# Ile-Glu

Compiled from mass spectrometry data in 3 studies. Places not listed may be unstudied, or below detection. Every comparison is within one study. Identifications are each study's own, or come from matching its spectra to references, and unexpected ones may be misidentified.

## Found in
- head (Drosophila melanogaster) | 1 study
- cultured cells (Eggerthella lenta) | 1 study
- cultured cells (Fusobacterium nucleatum) | 1 study
- A549 cells (Homo sapiens) | 1 study
- A549 cells (Homo sapiens with Rickettsia parkeri) | 1 study

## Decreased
- 48 h vs 6 h of growth in Mega medium, in anaerobic liquid cultures of Fusobacterium nucleatum (cells and medium): 1.5x (n=3)